## Rattus norvegicus Ecpas – Ecm29 proteasome adaptor and scaffold [F1M446]

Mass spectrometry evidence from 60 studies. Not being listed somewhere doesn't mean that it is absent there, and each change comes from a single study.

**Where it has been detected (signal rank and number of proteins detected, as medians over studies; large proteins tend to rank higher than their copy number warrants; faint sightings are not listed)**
- neurointermediate lobe of pituitary; no. 180 of 7400 (2 studies, 160 to 200)
- prostate; no. 190 of 3900 (1 study)
- astrocytes; no. 560 of 3700 (1 study)
- cardiomyocyte-neuron co-culture; no. 500 of 2500 (1 study)
- primitive heart tube; no. 870 of 7100 (1 study)
- RCS cells; no. 610 of 3400 (1 study)
- INS-1 cells; no. 830 of 5000 (1 study)
- heart primordium; no. 1000 of 7200 (1 study)
- cardiomyocytes; no. 730 of 3000 (1 study)
- cardiac fibroblasts; no. 720 of 2800 (1 study)
- INS-1E cells; no. 1100 of 6300 (2 studies, 460 to 1700)
- skeletal muscle; no. 980 of 3400 (1 study)
- heart left ventricle; no. 990 of 3400 (3 studies, 410 to 1800)
- plantaris muscle; no. 590 of 1100 (1 study)
- cortical neurons; no. 1300 of 4700 (1 study)
- frontal cortex; no. 1600 of 5800 (2 studies, 1100 to 2100)
- NR8383 cells; no. 1800 of 6000 (1 study)
- bone marrow mesenchymal stromal cells; no. 2000 of 7300 (1 study)
- heart; no. 1600 of 4400 (7 studies, 750 to 2100)
- ovary; no. 1300 of 2400 (1 study)
- lung; no. 2300 of 7600 (2 studies, 2000 to 2700)
- cultured neuronal cells; no. 2100 of 6300 (1 study)
- thymus; no. 1700 of 3800 (1 study)
- spinal cord; no. 2400 of 6700 (2 studies, 1700 to 3200)
- hippocampus; no. 2300 of 5600 (5 studies, 1400 to 3800)
- PC12 cells; no. 1900 of 3700 (2 studies, 1400 to 2400)
- kidney; no. 2700 of 7300 (3 studies, 2700 to 4500)
- primary hepatocytes; no. 1500 of 2200 (1 study)
- submandibular gland; no. 2200 of 4700 (1 study)
- liver; no. 2000 of 3700 (7 studies, 1000 to 2800)
- medial amygdala; no. 2300 of 4500 (1 study)
- cerebral cortex; no. 2200 of 3900 (1 study)
- medial prefrontal cortex; no. 2400 of 4500 (1 study)
- trigeminal ganglion; no. 2600 of 4800 (1 study)
- cerebellum molecular layer; no. 2800 of 5100 (1 study)
- cerebellar white matter; no. 2800 of 4900 (1 study)
- atrial cardiomyocytes; no. 2800 of 4400 (1 study)
- nucleus accumbens; no. 3500 of 5900 (2 studies, 3200 to 3800)
- glomerulus; no. 4000 of 6200 (1 study)

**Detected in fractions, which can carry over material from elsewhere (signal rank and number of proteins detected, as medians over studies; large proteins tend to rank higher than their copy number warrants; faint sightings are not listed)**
- brain, synaptic vesicles; no. 430 of 3200 (1 study)
- INS-1E cells, cytoplasm; no. 940 of 6800 (1 study)
- frontal cortex, synaptosomes; no. 1300 of 6700 (1 study)
- INS-1E cells, membranes; no. 2600 of 9300 (1 study)

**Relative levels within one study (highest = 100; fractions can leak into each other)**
- skeletal muscle 100, testis 70, lung 39, kidney 26
- fractions of INS-1E cells: cytoplasm 100, whole 38, membranes 19, nucleus 4

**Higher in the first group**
- high-dose disulfiram vs control diet [liver of adult male Sprague-Dawley rats fed a standard diet]: 1.5x (n=8)

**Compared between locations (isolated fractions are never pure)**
- defect callus with scaffold vs contralateral bone, diabetic rats, 21 days [femoral bone tissue of rats]: 1.4x lower (n=4)
- cytoplasm vs total lysate [Rattus norvegicus INS-1E cells]: 2x higher (n=3)
- membrane fraction vs total lysate [Rattus norvegicus INS-1E cells]: 2.4x lower (n=3)
- nucleus vs total lysate [Rattus norvegicus INS-1E cells]: 10x lower (n=3)
- leg muscle vs kidney [Rattus norvegicus]: 4.2x higher (n=4)
- testis vs kidney [Rattus norvegicus]: 2.8x higher (n=4)